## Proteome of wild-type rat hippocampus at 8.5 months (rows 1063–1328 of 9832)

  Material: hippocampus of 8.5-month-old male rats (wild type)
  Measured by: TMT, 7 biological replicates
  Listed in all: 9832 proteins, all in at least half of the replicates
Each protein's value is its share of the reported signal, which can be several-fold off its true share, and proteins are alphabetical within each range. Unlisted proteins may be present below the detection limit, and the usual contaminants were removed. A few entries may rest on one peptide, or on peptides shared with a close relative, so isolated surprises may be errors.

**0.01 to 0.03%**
{"gene": "Abcd3", "accession": "P16970", "name": "ATP-binding cassette sub-family D member 3"}
{"gene": "Acsl1", "accession": "P18163", "name": "Long-chain-fatty-acid--CoA ligase 1"}
{"gene": "Acsl3", "accession": "Q63151", "name": "Fatty acid CoA ligase Acsl3"}
{"gene": "Actr10", "accession": "Q5M9F7", "name": "Actin-related protein 10"}
{"gene": "Adgrl1", "accession": "O88917", "name": "Adhesion G protein-coupled receptor L1"}
{"gene": "Agpat4", "accession": "Q924S1", "name": "1-acyl-sn-glycerol-3-phosphate acyltransferase delta"}
{"gene": "Aifm1", "accession": "Q9JM53", "name": "Apoptosis-inducing factor 1, mitochondrial"}
{"gene": "Akt3", "accession": "F1M6A8", "name": "non-specific serine/threonine protein kinase"}
{"gene": "Ankfy1", "accession": "D4A1J6", "name": "Rabankyrin-5"}
{"gene": "Anp32a", "accession": "F7EL36", "name": "Acidic leucine-rich nuclear phosphoprotein 32 family member"}
{"gene": "Ap2s1", "accession": "P62744", "name": "AP-2 complex subunit sigma"}
{"gene": "Ap3m2", "accession": "P53678", "name": "AP-3 complex subunit mu-2"}
{"gene": "App", "accession": "P08592", "name": "Amyloid-beta precursor protein"}
{"gene": "Aprt", "accession": "P36972", "name": "Adenine phosphoribosyltransferase"}
{"gene": "Arf5", "accession": "P84083", "name": "ADP-ribosylation factor 5"}
{"gene": "Arfgap1", "accession": "Q3S4A4", "name": "ADP-ribosylation factor GTPase-activating protein 1"}
{"gene": "Arfgef3", "accession": "D3ZF86", "name": "ARFGEF family member 3"}
{"gene": "Arhgap1", "accession": "D4A6C5", "name": "Rho GTPase activating protein 1"}
{"gene": "Armt1", "accession": "Q6AYT5", "name": "Damage-control phosphatase ARMT1"}
{"gene": "Arpc5l", "accession": "A1L108", "name": "Actin-related protein 2/3 complex subunit 5-like protein"}
{"gene": "Arrb1", "accession": "P29066", "name": "Beta-arrestin-1"}
{"gene": "Asns", "accession": "P49088", "name": "Asparagine synthetase [glutamine-hydrolyzing]"}
{"gene": "Atp5if1", "accession": "Q03344", "name": "ATPase inhibitor, mitochondrial"}
{"gene": "Atp6v1f", "accession": "P50408", "name": "V-type proton ATPase subunit F"}
{"gene": "Atp6v1g2", "accession": "Q8R2H0", "name": "V-type proton ATPase subunit G"}
{"gene": "Atxn10", "accession": "Q9ER24", "name": "Ataxin-10"}
{"gene": "Atxn2l", "accession": "B3DMA1", "name": "Atxn2l protein"}
{"gene": "Bdh1", "accession": "P29147", "name": "D-beta-hydroxybutyrate dehydrogenase, mitochondrial"}
{"gene": "Blvra", "accession": "P46844", "name": "Biliverdin reductase A"}
{"gene": "Braf", "accession": "F1M9C3", "name": "non-specific serine/threonine protein kinase"}
{"gene": "Bzw1", "accession": "Q6P7P5", "name": "eIF5-mimic protein 2"}
{"gene": "C1qbp", "accession": "O35796", "name": "Complement component 1 Q subcomponent-binding protein, mitochondrial"}
{"gene": "Calb2", "accession": "P47728", "name": "Calretinin"}
{"gene": "Caprin1", "accession": "Q5M9G3", "name": "Caprin-1"}
{"gene": "Cbs", "accession": "P32232", "name": "Cystathionine beta-synthase"}
{"gene": "Ccar2", "accession": "F1LM55", "name": "Cell cycle and apoptosis regulator 2"}
{"gene": "Cd9", "accession": "P40241", "name": "CD9 antigen"}
{"gene": "Cdh2", "accession": "G3V803", "name": "Cadherin-2"}
{"gene": "Cdk5", "accession": "Q03114", "name": "Cyclin-dependent kinase 5"}
{"gene": "Cep170", "accession": "D3ZET9", "name": "Centrosomal protein of 170 kDa"}
{"gene": "Cfl2", "accession": "M0RC65", "name": "Cofilin 2"}
{"gene": "Chd4", "accession": "E9PU01", "name": "Chromodomain-helicase-DNA-binding protein 4"}
{"gene": "Chl1", "accession": "M0RC17", "name": "Neural cell adhesion molecule L1-like protein"}
{"gene": "Clic4", "accession": "G3V8C4", "name": "Chloride intracellular channel protein"}
{"gene": "Clu", "accession": "G3V836", "name": "Clusterin"}
{"gene": "Cluh", "accession": "A0A0U1RRV5", "name": "Clustered mitochondria protein homolog"}
{"gene": "Cmpk1", "accession": "Q4KM73", "name": "UMP-CMP kinase"}
{"gene": "Cnn3", "accession": "P37397", "name": "Calponin-3"}
{"gene": "Cnot1", "accession": "G3V7M0", "name": "CCR4-NOT transcription complex, subunit 1"}
{"gene": "Cops5", "accession": "F7EUU4", "name": "COP9 signalosome complex subunit 5"}
{"gene": "Coro7", "accession": "O35828", "name": "Coronin-7"}
{"gene": "Cplx1", "accession": "P63041", "name": "Complexin-1"}
{"gene": "Cyb5r3", "accession": "P20070", "name": "NADH-cytochrome b5 reductase 3"}
{"gene": "Cyld", "accession": "Q66H62", "name": "Ubiquitin carboxyl-terminal hydrolase CYLD"}
{"gene": "Cyp46a1", "accession": "F7EN52", "name": "Cyp46a1 protein"}
{"gene": "Dbt", "accession": "B2GV15", "name": "Dihydrolipoamide acetyltransferase component of pyruvate dehydrogenase complex"}
{"gene": "Ddx19a", "accession": "Q68FX3", "name": "RNA helicase"}
{"gene": "Dgkz", "accession": "O08560", "name": "Diacylglycerol kinase zeta"}
{"gene": "Diaph1", "accession": "F1M775", "name": "Protein diaphanous homolog 1"}
{"gene": "Diras2", "accession": "D3ZHX3", "name": ""}
{"gene": "Dmtn", "accession": "B2GUY4", "name": "Dematin actin binding protein"}
{"gene": "Dnajc11", "accession": "B1WBY5", "name": ""}
{"gene": "Dnajc7", "accession": "A0A0G2K435", "name": "DnaJ homolog subfamily C member 7"}
{"gene": "Dnm2", "accession": "P39052", "name": "Dynamin-2"}
{"gene": "Dynll2", "accession": "Q78P75", "name": "Dynein light chain 2, cytoplasmic"}
{"gene": "Ecpas", "accession": "F1M446", "name": "Ecm29 proteasome adaptor and scaffold"}
{"gene": "Eef1d", "accession": "Q68FR9", "name": "Elongation factor 1-delta"}
{"gene": "Efhd2", "accession": "Q4FZY0", "name": "EF-hand domain-containing protein D2"}
{"gene": "Efr3b", "accession": "F1LTW9", "name": ""}
{"gene": "Eif2s1", "accession": "P68101", "name": "Eukaryotic translation initiation factor 2 subunit 1"}
{"gene": "Eif3b", "accession": "Q4G061", "name": "Eukaryotic translation initiation factor 3 subunit B"}
{"gene": "Eif5b", "accession": "B2GUV7", "name": "Eukaryotic translation initiation factor 5B"}
{"gene": "Elp2", "accession": "Q496Z0", "name": "Elongator complex protein 2"}
{"gene": "Enah", "accession": "Q5XHX3", "name": "Protein enabled homolog"}
{"gene": "Epn1", "accession": "A0A140TAC3", "name": "Epsin 1"}
{"gene": "Erp29", "accession": "P52555", "name": "Endoplasmic reticulum resident protein 29"}
{"gene": "Esd", "accession": "B0BNE5", "name": "S-formylglutathione hydrolase"}
{"gene": "Exoc7", "accession": "O54922", "name": "Exocyst complex component 7"}
{"gene": "Fabp3", "accession": "P07483", "name": "Fatty acid-binding protein, heart"}
{"gene": "Farp1", "accession": "F1LYQ8", "name": "FERM, ARHGEF and pleckstrin domain-containing protein 1"}
{"gene": "Fbxo41", "accession": "D3ZT20", "name": "F-box only protein 41"}
{"gene": "Fermt2", "accession": "A0A0G2JWC7", "name": "FERM domain containing kindlin 2"}
{"gene": "Flnb", "accession": "A0A0G2JXT8", "name": "Filamin B"}
{"gene": "Fnbp1", "accession": "F1LZF2", "name": "Formin binding protein 1"}
{"gene": "Fyn", "accession": "Q62844", "name": "Tyrosine-protein kinase Fyn"}
{"gene": "Gdap1l1", "accession": "B4F774", "name": "Ganglioside-induced differentiation-associated protein 1-like 1"}
{"gene": "Gnas", "accession": "P63095", "name": "Guanine nucleotide-binding protein G(s) subunit alpha isoforms short"}
{"gene": "Gnb5", "accession": "P62882", "name": "Guanine nucleotide-binding protein subunit beta-5"}
{"gene": "Golgb1", "accession": "A0A0G2JWG6", "name": "Golgin B1"}
{"gene": "Gpm6a", "accession": "Q812E9", "name": "Neuronal membrane glycoprotein M6-a"}
{"gene": "Gpx4", "accession": "F8WFK6", "name": ""}
{"gene": "Grk2", "accession": "F1LMA4", "name": "G protein-coupled receptor kinase"}
{"gene": "Grm7", "accession": "P35400", "name": "Metabotropic glutamate receptor 7"}
{"gene": "Grpel1", "accession": "P97576", "name": "GrpE protein homolog 1, mitochondrial"}
{"gene": "H1-0", "accession": "P43278", "name": "Histone H1.0"}
{"gene": "Hagh", "accession": "F1LQI1", "name": "Hydroxyacylglutathione hydrolase, mitochondrial"}
{"gene": "Hapln2", "accession": "G3V8G6", "name": "Hyaluronan and proteoglycan link protein 2"}
{"gene": "Hapln4", "accession": "D3Z9H2", "name": "Hyaluronan and proteoglycan link protein 4"}
{"gene": "Hint1", "accession": "P62959", "name": "Adenosine 5'-monophosphoramidase HINT1"}
{"gene": "Hnrnpab", "accession": "Q9QX80", "name": "Heterogeneous nuclear ribonucleoprotein A/B"}
{"gene": "Hpx", "accession": "P20059", "name": "Hemopexin"}
{"gene": "Hras", "accession": "P20171", "name": "GTPase HRas"}
{"gene": "Hsd17b4", "accession": "P97852", "name": "Peroxisomal multifunctional enzyme type 2"}
{"gene": "Hspa2", "accession": "P14659", "name": "Heat shock-related 70 kDa protein 2"}
{"gene": "Itgb8", "accession": "A0A0G2JVU1", "name": "Integrin beta"}
{"gene": "Itpa", "accession": "D3ZW55", "name": "Inosine triphosphate pyrophosphatase"}
{"gene": "Kbtbd11", "accession": "D4A5J1", "name": "Kelch repeat and BTB domain containing 11"}
{"gene": "Kif3a", "accession": "F1LQZ3", "name": "Kinesin-like protein"}
{"gene": "Kif3b", "accession": "D3ZI07", "name": "Kinesin-like protein"}
{"gene": "Lamb2", "accession": "P15800", "name": "Laminin subunit beta-2"}
{"gene": "Lamc1", "accession": "F1MAA7", "name": "Laminin subunit gamma-1"}
{"gene": "Lcp1", "accession": "Q5XI38", "name": "Lymphocyte cytosolic protein 1"}
{"gene": "Llgl1", "accession": "G3V6I1", "name": "Lethal(2) giant larvae protein homolog 1"}
{"gene": "Lrpap1", "accession": "Q99068", "name": "Alpha-2-macroglobulin receptor-associated protein"}
{"gene": "Ly6h", "accession": "F1LNW6", "name": "Lymphocyte antigen 6H"}
{"gene": "Map1s", "accession": "A0A0H2UHQ3", "name": "Microtubule-associated protein 1S"}
{"gene": "Mapk3", "accession": "P21708", "name": "Mitogen-activated protein kinase 3"}
{"gene": "Mapk8ip3", "accession": "E9PSK7", "name": "C-Jun-amino-terminal kinase-interacting protein 3"}
{"gene": "Mapre1", "accession": "Q66HR2", "name": "Microtubule-associated protein RP/EB family member 1"}
{"gene": "Mccc2", "accession": "Q5XIT9", "name": "Methylcrotonoyl-CoA carboxylase beta chain, mitochondrial"}
{"gene": "Mcu", "accession": "A0A0G2K059", "name": "Calcium uniporter protein"}
{"gene": "Me2", "accession": "D3ZJH9", "name": "Malic enzyme"}
{"gene": "Mgll", "accession": "Q8R431", "name": "Monoglyceride lipase"}
{"gene": "Mical3", "accession": "D3ZGN7", "name": "F-actin monooxygenase"}
{"gene": "Mmut", "accession": "D3ZKG1", "name": "Methylmalonyl-CoA mutase, mitochondrial"}
{"gene": "Mobp", "accession": "Q63327", "name": "Myelin-associated oligodendrocyte basic protein"}
{"gene": "Mon2", "accession": "D3ZCG3", "name": "Protein MON2 homolog"}
{"gene": "Mpp3", "accession": "O88954", "name": "MAGUK p55 subfamily member 3"}
{"gene": "Mtmr1", "accession": "A0A0G2JUZ0", "name": "phosphatidylinositol-3,5-bisphosphate 3-phosphatase"}
{"gene": "Mtmr2", "accession": "D3ZA31", "name": "Phosphatidylinositol-3,5-bisphosphate 3-phosphatase MTMR2"}
{"gene": "Myh11", "accession": "E9PTU4", "name": "Myosin-10"}
{"gene": "Nans", "accession": "B1WC26", "name": "N-acetylneuraminate-9-phosphate synthase"}
{"gene": "Nav1", "accession": "F1LYK3", "name": "Neuron navigator 1"}
{"gene": "Nckipsd", "accession": "D3ZWX4", "name": "NCK interacting protein with SH3 domain"}
{"gene": "Ncs1", "accession": "P62168", "name": "Neuronal calcium sensor 1"}
{"gene": "Ndufa12", "accession": "F1LXA0", "name": "NADH dehydrogenase [ubiquinone] 1 alpha subcomplex subunit 12"}
{"gene": "Ndufa6", "accession": "D4A3V2", "name": "NADH dehydrogenase [ubiquinone] 1 alpha subcomplex subunit 6"}
{"gene": "Ndufb4", "accession": "F1LPG5", "name": "NADH dehydrogenase [ubiquinone] 1 beta subcomplex subunit 4"}
{"gene": "Ndufs5", "accession": "B5DEL8", "name": "NADH dehydrogenase [ubiquinone] iron-sulfur protein 5"}
{"gene": "Ndufv3", "accession": "G3V644", "name": "NADH:ubiquinone oxidoreductase subunit V3"}
{"gene": "Necab2", "accession": "F1LQY6", "name": "N-terminal EF-hand calcium-binding protein 2"}
{"gene": "Nedd4", "accession": "A0A0G2K8P3", "name": "E3 ubiquitin-protein ligase"}
{"gene": "Negr1", "accession": "Q9Z0J8", "name": "Neuronal growth regulator 1"}
{"gene": "Nln", "accession": "P42676", "name": "Neurolysin, mitochondrial"}
{"gene": "Nme1", "accession": "Q05982", "name": "Nucleoside diphosphate kinase A"}
{"gene": "Ntm", "accession": "G3V964", "name": ""}
{"gene": "Nucb1", "accession": "Q63083", "name": "Nucleobindin-1"}
{"gene": "Numbl", "accession": "A1L1I3", "name": "Numb-like protein"}
{"gene": "Nwd2", "accession": "A0A0G2JZT1", "name": "NACHT and WD repeat domain containing 2"}
{"gene": "Ocrl", "accession": "R9PXS2", "name": "phosphoinositide 5-phosphatase"}
{"gene": "Pak3", "accession": "Q62829", "name": "Serine/threonine-protein kinase PAK 3"}
{"gene": "Pccb", "accession": "Q68FZ8", "name": ""}
{"gene": "Pcyox1", "accession": "Q99ML5", "name": "Prenylcysteine oxidase 1"}
{"gene": "Pcyt2", "accession": "O88637", "name": "Ethanolamine-phosphate cytidylyltransferase"}
{"gene": "Pdxp", "accession": "Q8VD52", "name": "Chronophin"}
{"gene": "Phactr1", "accession": "P62024", "name": "Phosphatase and actin regulator 1"}
{"gene": "Phf24", "accession": "D3ZB78", "name": "PHD finger protein 24"}
{"gene": "Picalm", "accession": "Q66SY1", "name": "Phosphatidylinositol-binding clathrin assembly protein"}
{"gene": "Pik3r4", "accession": "P0C0R5", "name": "Phosphoinositide 3-kinase regulatory subunit 4"}
{"gene": "Pitpnm1", "accession": "Q5U2N3", "name": "Membrane-associated phosphatidylinositol transfer protein 1"}
{"gene": "Pitpnm2", "accession": "F1LXD6", "name": "Phosphatidylinositol transfer protein, membrane-associated 2"}
{"gene": "Plcd1", "accession": "G3V9D1", "name": ""}
{"gene": "Plxnb2", "accession": "D3ZQ57", "name": "Plexin B2"}
{"gene": "Ppa2", "accession": "D4A830", "name": "inorganic diphosphatase"}
{"gene": "Ppm1h", "accession": "Q5M821", "name": "Protein phosphatase 1H"}
{"gene": "Ppp1r21", "accession": "F1LYZ8", "name": "Protein phosphatase 1 regulatory subunit 21"}
{"gene": "Ppp2r5e", "accession": "A0A0G2JTA1", "name": "Serine/threonine-protein phosphatase 2A 56 kDa regulatory subunit"}
{"gene": "Ppt1", "accession": "P45479", "name": "Palmitoyl-protein thioesterase 1"}
{"gene": "Prickle2", "accession": "F1M0J7", "name": ""}
{"gene": "Prpsap2", "accession": "O08618", "name": "Phosphoribosyl pyrophosphate synthase-associated protein 2"}
{"gene": "Psd", "accession": "G3V8J5", "name": "Pleckstrin and Sec7 domain containing"}
{"gene": "Psma5", "accession": "Q6P9V6", "name": "Proteasome subunit alpha type"}
{"gene": "Psma6", "accession": "P60901", "name": "Proteasome subunit alpha type-6"}
{"gene": "Psma7", "accession": "A0A0G2K0W9", "name": "Proteasome subunit alpha type"}
{"gene": "Psmd13", "accession": "B0BN93", "name": "26S proteasome non-ATPase regulatory subunit 13"}
{"gene": "Psmd14", "accession": "Q4V8E2", "name": ""}
{"gene": "Ptgr2", "accession": "Q5BK81", "name": "Prostaglandin reductase 2"}
{"gene": "Ptk2", "accession": "O35346", "name": "Focal adhesion kinase 1"}
{"gene": "Ptpn23", "accession": "F1M951", "name": "Tyrosine-protein phosphatase non-receptor type 23"}
{"gene": "Ptpra", "accession": "Q66HJ7", "name": "Receptor-type tyrosine-protein phosphatase alpha"}
{"gene": "Purb", "accession": "Q68A21", "name": "Transcriptional regulator protein Pur-beta"}
{"gene": "Rab18", "accession": "Q5EB77", "name": "Ras-related protein Rab-18"}
{"gene": "Rab35", "accession": "Q5U316", "name": "Ras-related protein Rab-35"}
{"gene": "Rab3c", "accession": "P62824", "name": "Ras-related protein Rab-3C"}
{"gene": "Rab5c", "accession": "B0BNK1", "name": "small monomeric GTPase"}
{"gene": "Rab8b", "accession": "P70550", "name": "Ras-related protein Rab-8B"}
{"gene": "Rabl6", "accession": "D3ZKQ4", "name": "RAB, member RAS oncogene family-like 6"}
{"gene": "Rala", "accession": "P63322", "name": "Ras-related protein Ral-A"}
{"gene": "Ralb", "accession": "P36860", "name": "Ras-related protein Ral-B"}
{"gene": "Rangap1", "accession": "F1MAA5", "name": "RAN GTPase activating protein 1"}
{"gene": "Rap2b", "accession": "P61227", "name": "Ras-related protein Rap-2b"}
{"gene": "Rasa1", "accession": "G3V9H0", "name": "Ras GTPase-activating protein 1"}
{"gene": "Rbm14", "accession": "M0R9Q1", "name": "RNA-binding protein 14"}
{"gene": "Rgs14", "accession": "O08773", "name": "Regulator of G-protein signaling 14"}
{"gene": "Rnh1", "accession": "A0A0G2K9E0", "name": "Ribonuclease inhibitor"}
{"gene": "Rpl10", "accession": "Q6PDV7", "name": "Large ribosomal subunit protein uL16"}
{"gene": "Rpl10a", "accession": "P62907", "name": "Large ribosomal subunit protein uL1"}
{"gene": "Rpl12", "accession": "P23358", "name": "Large ribosomal subunit protein uL11"}
{"gene": "Rpl13a", "accession": "Q5RK10", "name": "Large ribosomal subunit protein uL13"}
{"gene": "Rpl27", "accession": "P61354", "name": "Large ribosomal subunit protein eL27"}
{"gene": "Rpl30", "accession": "P62890", "name": "Large ribosomal subunit protein eL30"}
{"gene": "Rpl32", "accession": "P62912", "name": "Large ribosomal subunit protein eL32"}
{"gene": "Rps10", "accession": "P63326", "name": "Small ribosomal subunit protein eS10"}
{"gene": "Rps15a", "accession": "P62246", "name": "Small ribosomal subunit protein uS8"}
{"gene": "Rps18", "accession": "P62271", "name": "Small ribosomal subunit protein uS13"}
{"gene": "Rps7", "accession": "P62083", "name": "Small ribosomal subunit protein eS7"}
{"gene": "Rpsa", "accession": "P38983", "name": "Small ribosomal subunit protein uS2"}
{"gene": "Rptor", "accession": "D3ZDU2", "name": "Regulatory associated protein of MTOR, complex 1"}
{"gene": "Scamp1", "accession": "P56603", "name": "Secretory carrier-associated membrane protein 1"}
{"gene": "Scamp5", "accession": "A0A0G2K464", "name": "Secretory carrier-associated membrane protein"}
{"gene": "Scn2b", "accession": "P54900", "name": "Sodium channel regulatory subunit beta-2"}
{"gene": "Sec23ip", "accession": "G3V8Q8", "name": "SEC23-interacting protein"}
{"gene": "Sec24c", "accession": "A0A0G2JZF0", "name": "SEC24 homolog C, COPII coat complex component"}
{"gene": "Serpinb6a", "accession": "Q6P9U0", "name": ""}
{"gene": "Sf3b1", "accession": "G3V7T6", "name": "Splicing factor 3B subunit 1"}
{"gene": "Sfxn1", "accession": "Q6AYS2", "name": ""}
{"gene": "Sfxn3", "accession": "Q9JHY2", "name": "Sideroflexin-3"}
{"gene": "Sgta", "accession": "O70593", "name": "Small glutamine-rich tetratricopeptide repeat-containing protein alpha"}
{"gene": "Shisa6", "accession": "D4A4M0", "name": "Shisa family member 6"}
{"gene": "Shroom2", "accession": "D4A053", "name": "Shroom family member 2"}
{"gene": "Sipa1l3", "accession": "F1LYG2", "name": "Signal-induced proliferation-associated 1 like 3"}
{"gene": "Skic3", "accession": "D3ZL50", "name": "SKI3 subunit of superkiller complex"}
{"gene": "Slc24a2", "accession": "O54701", "name": "Sodium/potassium/calcium exchanger 2"}
{"gene": "Slc2a3", "accession": "A0A0G2JSJ3", "name": ""}
{"gene": "Slc32a1", "accession": "O35458", "name": "Vesicular inhibitory amino acid transporter"}
{"gene": "Slc6a11", "accession": "P31647", "name": "Sodium- and chloride-dependent GABA transporter 3"}
{"gene": "Sncb", "accession": "Q63754", "name": "Beta-synuclein"}
{"gene": "Snx1", "accession": "Q99N27", "name": "Sorting nexin-1"}
{"gene": "Snx5", "accession": "B1H267", "name": "Sorting nexin-5"}
{"gene": "Sorl1", "accession": "P0DSP1", "name": "Sortilin-related receptor"}
{"gene": "Sort1", "accession": "O54861", "name": "Sortilin"}
{"gene": "Sparcl1", "accession": "G3V7X5", "name": "SPARC-like protein 1"}
{"gene": "Specc1", "accession": "A0A0G2K5D7", "name": "Sperm antigen with calponin homology and coiled-coil domains 1"}
{"gene": "Srgap2", "accession": "D4A208", "name": "SLIT-ROBO Rho GTPase-activating protein 2"}
{"gene": "Stk39", "accession": "O88506", "name": "STE20/SPS1-related proline-alanine-rich protein kinase"}
{"gene": "Strap", "accession": "Q5XIG8", "name": "Serine-threonine kinase receptor-associated protein"}
{"gene": "Stub1", "accession": "A6HD62", "name": "E3 ubiquitin-protein ligase CHIP"}
{"gene": "Suclg2", "accession": "F1LPV8", "name": "Succinate--CoA ligase [GDP-forming] subunit beta, mitochondrial"}
{"gene": "Syncrip", "accession": "M0R735", "name": "Heterogeneous nuclear ribonucleoprotein Q"}
{"gene": "Tagln", "accession": "A0A0G2JWK7", "name": "Transgelin"}
{"gene": "Tanc1", "accession": "G3V917", "name": "Protein TANC2"}
{"gene": "Tbc1d10b", "accession": "D3ZSY8", "name": "TBC1 domain family, member 10b"}
{"gene": "Tbcb", "accession": "Q1RP74", "name": "Tubulin-folding cofactor B"}
{"gene": "Thrap3", "accession": "Q5M7V8", "name": "Thyroid hormone receptor-associated protein 3"}
{"gene": "Thy1", "accession": "P01830", "name": "Thy-1 membrane glycoprotein"}
{"gene": "Timm44", "accession": "G3V640", "name": "Mitochondrial import inner membrane translocase subunit TIM44"}
{"gene": "Tmsb4x", "accession": "P62329", "name": "Thymosin beta-4"}
{"gene": "Tnc", "accession": "A0A0G2K1L0", "name": "Tenascin"}
{"gene": "Tollip", "accession": "A2RUW1", "name": "Toll-interacting protein"}
{"gene": "Trappc10", "accession": "F1MAQ4", "name": "Trafficking protein particle complex subunit 10"}
{"gene": "Trappc8", "accession": "F1M9W9", "name": "Trafficking protein particle complex subunit 8"}
{"gene": "Trim3", "accession": "G3V8D6", "name": "RING-type E3 ubiquitin transferase"}
{"gene": "Tst", "accession": "P24329", "name": "Thiosulfate sulfurtransferase"}
{"gene": "Ube2m", "accession": "D3ZNQ6", "name": ""}
{"gene": "Uqcrh", "accession": "Q5M9I5", "name": "Cytochrome b-c1 complex subunit 6, mitochondrial"}
{"gene": "Utrn", "accession": "G3V7L1", "name": "Utrophin"}
{"gene": "Vapb", "accession": "Q9Z269", "name": "Vesicle-associated membrane protein-associated protein B"}
{"gene": "Vps29", "accession": "B2RZ78", "name": "Vacuolar protein sorting-associated protein 29"}
{"gene": "Vps45", "accession": "O08700", "name": "Vacuolar protein sorting-associated protein 45"}
{"gene": "Vps50", "accession": "F1LSG8", "name": "Syndetin"}
{"gene": "Wasl", "accession": "O08816", "name": "Actin nucleation-promoting factor WASL"}
{"gene": "Wbp2", "accession": "G3V721", "name": "WW domain binding protein 2"}
{"gene": "Wdr48", "accession": "D3Z8C7", "name": "WD repeat-containing protein 48"}
{"gene": "Xpo7", "accession": "A0A0G2JWA3", "name": "Exportin 7"}
{"gene": "Ykt6", "accession": "Q5EGY4", "name": "Synaptobrevin homolog YKT6"}
{"gene": "Zwint", "accession": "Q8VIL3", "name": "Outer kinetochore KNL1 complex subunit ZWINT"}